Pseudomonas aeruginosa PA5146, AsmA domain-containing protein

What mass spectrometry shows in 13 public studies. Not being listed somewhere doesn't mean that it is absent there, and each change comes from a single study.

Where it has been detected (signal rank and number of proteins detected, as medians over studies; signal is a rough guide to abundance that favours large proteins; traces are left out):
cultured cells (Pseudomonas aeruginosa with Pseudomonas phage WCHPA-P1); #350 of 3400 (1 study)
cultured cells (Pseudomonas aeruginosa with Pseudomonas phage phiKZ); #540 of 3000 (2 studies, 260 to 820)
cultured cells; #560 of 2800 (10 studies, middle half 360 to 860)
intracellular in epithelial cells (Pseudomonas aeruginosa with Homo sapiens); #1000 of 4200 (1 study)

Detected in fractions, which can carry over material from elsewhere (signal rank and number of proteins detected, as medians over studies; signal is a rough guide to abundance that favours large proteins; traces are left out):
cultured cells, extracellular vesicles; #140 of 1200 (1 study)

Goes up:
carbenicillin (4 h) vs untreated 4 h control, in Pseudomonas aeruginosa clinical isolate LESB58 grown in cation-adjusted Mueller-Hinton broth: 2.8× (n=4)

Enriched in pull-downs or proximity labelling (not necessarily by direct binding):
100 µM D3 probe enrichment vs DMSO, in streptavidin enrichments of D3 probe-labelled proteins from Pseudomonas aeruginosa PAO1 cells: 2.1× (n=4)